== Mus musculus Spry3 Protein sprouty homolog 3 [Q3UUD2] ==

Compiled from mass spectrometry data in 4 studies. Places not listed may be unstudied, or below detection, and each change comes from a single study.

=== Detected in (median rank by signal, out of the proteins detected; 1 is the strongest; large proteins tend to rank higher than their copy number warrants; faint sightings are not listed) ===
cerebellum: rank 3400 of 6700 (2 studies, 2700 to 4000)

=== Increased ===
4 weeks vs 1 week of age, in brain of C57BL/6J mice: 3.4x (n=9)

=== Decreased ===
Ddx41 KI/KI knock-in vs wild type, in retina of mice: 1.5x (n=3)